Gill proteome of wild marine threespine sticklebacks from Bodega Harbor, California [1-196 of 1177]

Gills were dissected from wild-caught, fully plated threespine sticklebacks (Gasterosteus aculeatus) of a resident marine population in Bodega Harbor, California, and their proteins were digested and identified by data-dependent LC-MS/MS. Both males and females were sampled. Fish gills are the main site of gas exchange and salt and ion regulation, and the whole organ contains epithelium, cartilage, connective tissue, muscle and a large volume of blood.

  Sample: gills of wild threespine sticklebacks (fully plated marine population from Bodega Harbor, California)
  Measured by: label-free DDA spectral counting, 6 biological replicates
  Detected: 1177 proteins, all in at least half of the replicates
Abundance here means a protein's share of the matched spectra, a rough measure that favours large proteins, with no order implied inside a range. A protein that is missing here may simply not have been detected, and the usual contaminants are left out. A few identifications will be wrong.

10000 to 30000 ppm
  G3N9J8, Myosin 13 heavy chain
  G3NGH7, Collagen alpha-1 type I chain
  G3NNI9, Collagen alpha-1 type I chain
  G3NS10, Actin, alpha
  Q804E5, Hemoglobin subunit beta

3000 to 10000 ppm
  G3N810, Peptidyl-prolyl cis-trans isomerase A, Cyclophilin A
  G3N816, Enolase 3 / Beta-enolase
  G3NBU9, Vinculin
  G3NC34, Elongation factor 1-alpha
  G3NCA6, Annexin A11
  G3NGT0, Apolipoprotein A-II
  G3NGX4, Tubulin beta chain
  G3NH26, Malate dehydrogenase
  G3NI09, Filamin-B
  G3NI10, Keratin type II cytoskeletal 8
  G3NI19, Intermediate filament protein ON3
  G3NIM4, Keratin type I cytoskeletal 18
  G3NKG0, Periplakin
  G3NRF8, Transgelin
  G3NRQ2, Apolipoprotein A-I
  G3NRR7, Myosin 9 heavy chain
  G3NRT5, Malate dehydrogenase
  G3NSX6, Desmin
  G3NTD6, ATP synthase subunit alpha
  G3NTK4, Collagen alpha-2 type I chain
  G3NTN9, Myosin light chain 1
  G3NVG1, Protein disulfide-isomerase A3
  G3NX15, phosphopyruvate hydratase
  G3NXB8, Glutathione S-transferase Rho / Theta
  G3NXM9, Aconitate hydratase
  G3NY35, Fructose-bisphosphate aldolase A
  G3NZ61, Keratin type I cytoskeletal 18
  G3NZF4, Keratin type II cytoskeletal 8
  G3P2N4, Heat shock 60 kDa protein 1 / chaperonin 60
  G3P597, Transitional endoplasmic reticulum ATPase / Valosin-containing protein / Cdc48
  G3P5I3, Vitellogenin 2
  G3P6I9, Triosephosphate isomerase B
  G3P6J7, Myosin 13 heavy chain
  G3P6R2, Transketolase-like protein 2
  G3P738, Filamin-C
  G3P8K6, Heat shock 70 kDa protein 8 / HSC70
  G3P9S4, Isocitrate dehydrogenase
  G3PCE2, Annexin A1
  G3PFW1, Creatine kinase M-type
  G3PHA5, Elongation factor 2
  G3PI97, Filamin-A
  G3PIA8, Filamin-A
  G3PIF1, Actin cross-linking protein alpha-actinin 4
  G3PK20, Transferrin
  G3PL98, Hemoglobin subunit alpha-1
  G3PLE8, ATP synthase subunit beta
  G3PLU2, Hemopexin
  G3PNE8, Hemoglobin subunit alpha-2
  G3PRG7, Sodium/potassium-transporting ATPase subunit beta 233
  G3PSR5, Gelsolin
  G3PWC8, Actin, beta
  G3PWI3, Heat shock 70 kDa protein 5 / GRP78 / BiP
  G3Q0J6, Neuroblast differentiation-associated protein AHNAK / Desmoyokin
  G3Q2D8, Protein disulfide-isomerase
  G3Q3X8, Talin-1
  G3Q4G2, Glyceraldehyde-3-phosphate dehydrogenase 2
  G3Q639, Myosin 11 heavy chain
  G3Q6F5, Envoplakin
  G3Q6K2, Myosin 9 heavy chain
  G3Q7Q5, Malate dehydrogenase
  G3Q8G8, Lumican
  G3QBU5, ADP/ATP translocase 2
  G3QC79, Phosphoglycerate kinase 1
  MYL11, Myosin light chain 2

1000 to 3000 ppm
  CKB, Creatine kinase B-type
  G3N5C8, Creatine kinase S-type
  G3N5E0, Keratocan
  G3N5P1, 60S ribosomal protein L23
  G3N5X9, Plasticin
  G3N6X8, Nebulin
  G3N7V4, Actin-capping protein CapZ subunit beta
  G3N821, Profilin-1
  G3N8L5, Histone H3
  G3N9L2, Myosin 13 heavy chain
  G3N9W9, Collagen alpha-3 type VI chain
  G3N9Z4, SAM domain and HD domain-containing protein 1
  G3NBU5, Myosin 6 heavy chain
  G3NCF7, Serum deprivation-response protein / Cavin-2
  G3NCW8, Apolipoprotein A-IV
  G3NDH2, Histone H1
  G3NDQ7, Epithelial cell adhesion molecule / EPCAM / Tumor-associated calcium signal transducer
  G3NDS5, Adenylyl cyclase-associated protein 1
  G3NE52, Intermediate filament protein ON3
  G3NEH8, Glutamate dehydrogenase
  G3NES6, Myosin 13 heavy chain
  G3NFC1, Calreticulin
  G3NFZ8, PDZ and LIM domain protein 1
  G3NG23, Cystatin B
  G3NGR6, Apolipoprotein Eb
  G3NGU5, 40S ribosomal protein S19
  G3NGY5, Golgi-associated plant pathogenesis-related protein 1
  G3NH73, PABP
  G3NHE9, 60S ribosomal protein L30
  G3NHJ8, Adenosylhomocysteinase
  G3NIZ1, Acetyl-CoA acyltransferase 2
  G3NJ65, Cytosolic non-specific dipeptidase 2
  G3NJG5, Aldehyde dehydrogenase
  G3NJM2, Scinderin like a
  G3NJM4, Copine 1
  G3NJP8, Fructose-bisphosphate aldolase A
  G3NKS5, Protein S100-A16
  G3NLD8, High density lipoprotein
  G3NMK8, Alpha-1-antitrypsin
  G3NMV1, Carbonic anhydrase 1
  G3NN36, Alpha-2-macroglobulin
  G3NQS8, Leucyl aminopeptidase
  G3NR40, Plasminogen
  G3NR74, Glyceraldehyde 3-phosphate dehydrogenase 1
  G3NSH3, Sulfide:quinone oxidoreductase, mitochondrial
  G3NT23, Tubulin alpha chain
  G3NTT6, Proteasome subunit alpha type-1 / Macropain C2
  G3NVH8, Probable ATP-dependent RNA helicase DDX5
  G3NVI7, Envoplakin
  G3NW60, Peptidyl-prolyl cis-trans isomerase B / Cyclophilin B
  G3NX03, Trifunctional enzyme subunit beta
  G3NXU1, Glutathione S-transferase Mu 1
  G3NY86, Glucose-6-phosphate isomerase
  G3NYX9, Plastin-2
  G3P046, Dihydrolipoamide dehydrogenase
  G3P132, 60S acidic ribosomal protein P0
  G3P236, Coronin 1C
  G3P2I6, Myosin light chain 6
  G3P2M1, Voltage-dependent anion-selective channel protein 2
  G3P2N9, Nucleolin
  G3P2R6, Heat shock 10 kDa protein 1 / chaperonin 10
  G3P366, Actin-Interacting Protein 1 / WD repeat-containing protein 1
  G3P3A2, Heterogeneous nuclear ribonucleoprotein Q
  G3P3C7, Profilin-2
  G3P5A8, Cytochrome b-c1 complex subunit 1
  G3P5G9, Vitellogenin 2
  G3P7K9, Heterogeneous nuclear ribonucleoprotein M
  G3P9W8, Citrate synthase
  G3PA34, 40S ribosomal protein S12
  G3PAD7, Eukaryotic translation initiation factor 5A-1
  G3PB57, Cysteine-rich protein 1
  G3PBM7, Trifunctional enzyme subunit alpha
  G3PBQ0, Carbonyl reductase
  G3PCD9, Cytochrome b-c1 complex subunit 2
  G3PCY9, Cytochrome c
  G3PDV0, 40S ribosomal protein S2
  G3PET2, Parvalbumin beta
  G3PFJ5, Choriogenin / Zona pellucida glycoprotein 3
  G3PFX9, Electron transfer flavoprotein subunit beta
  G3PG93, Collagen alpha-2 type VI chain
  G3PGE1, Collagen alpha-1 type VI chain
  G3PIZ2, Lamin-A
  G3PJ29, Rho GDP-dissociation inhibitor 1
  G3PJC8, 40S ribosomal protein S3
  G3PJV6, Heat shock 90 kDa protein beta
  G3PL99, Histone H2B
  G3PMS4, Sodium/potassium-transporting ATPase subunit alpha 1
  G3PPK5, Carbonic anhydrase 2
  G3PQE3, Major vault protein
  G3PQW8, Fibronectin
  G3PR82, Nucleoside diphosphate kinase
  G3PRY9, Prothrombin
  G3PSB9, Calponin 2
  G3PTN7, Aspartate aminotransferase
  G3PW84, Far upstream element-binding protein 1
  G3PWC5, Adenylate kinase 1
  G3PWE5, Pyruvate kinase
  G3PY12, Cofilin 2
  G3PYJ1, Myeloid-specific peroxidase
  G3PZS4, 60S ribosomal protein L12
  G3Q0I0, Phosphoglycerate mutase 2
  G3Q232, Receptor of activated protein kinase C / RACK
  G3Q281, ATP synthase peripheral stalk subunit OSCP, mitochondrial
  G3Q2Y3, Desmoplakin-3 / Junction plakoglobin
  G3Q378, Catenin alpha-1
  G3Q398, Spectrin alpha-II chain
  G3Q410, Sialic acid synthase
  G3Q4A0, Fibrinogen beta chain
  G3Q4A9, Fibrinogen alpha
  G3Q4X5, Complement C3
  G3Q5U7, Peroxiredoxin-1
  G3Q613, Thioredoxin
  G3Q7I5, Heat shock 70 kDa protein 9 / Stress-70 protein / 75 kDa glucose-regulated protein / Grp75
  G3Q9L4, Heat shock 70 kDa protein 8 / HSC70
  G3Q9S7, Creatine kinase M-type
  G3Q9U8, Acetyl-CoA acetyltransferase
  G3QA90, Peroxiredoxin-5
  G3QAF5, Moesin / Membrane-organizing extension spike protein
  G3QAJ2, Transgelin
  G3QAS2, Histone H2A
  G3QBE9, Superoxide dismutase [Cu-Zn]
  G3QBK7, Fructose-bisphosphate aldolase B
  G3QBS8, Pyruvate dehydrogenase E1 component subunit alpha type I
  G3QCC3, Heterogeneous nuclear ribonucleoprotein A/B
  RPS3A, 40S ribosomal protein S3A
  RPSA, 40S ribosomal protein SA / 37/67 kDa laminin receptor
  VTG, Vitellogenin

Collagens, myosin heavy chains, actin and creatine kinase M-type rank near the top, reflecting the connective tissue, cartilage and muscle of the whole gill arch. Hemoglobins, apolipoproteins A-I and A-II, transferrin and vitellogenin come from the blood perfusing the gill, and vitellogenin is a yolk precursor made by the liver of females. Keratins 8 and 18, periplakin and envoplakin mark the surface epithelium.